## U2SURP, U2 snRNP associated SURP domain containing, Canis lupus

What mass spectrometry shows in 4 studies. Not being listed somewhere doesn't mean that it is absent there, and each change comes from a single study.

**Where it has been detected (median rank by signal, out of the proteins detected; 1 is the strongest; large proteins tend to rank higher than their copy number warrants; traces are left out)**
* endothelial colony-forming cells; #1800 of 7200 (1 study)
* SI-6 cells (Canis lupus familiaris with Influenza A virus); #850 of 1300 (1 study)
* mammary tumor; #1100 of 2000 (1 study)
* MDCK cells (Canis lupus familiaris with Influenza A virus); #930 of 1300 (1 study)

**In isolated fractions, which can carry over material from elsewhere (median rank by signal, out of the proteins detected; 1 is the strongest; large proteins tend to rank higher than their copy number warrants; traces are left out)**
* dog uterine stromal cells, extracellular vesicles; #570 of 2200 (1 study)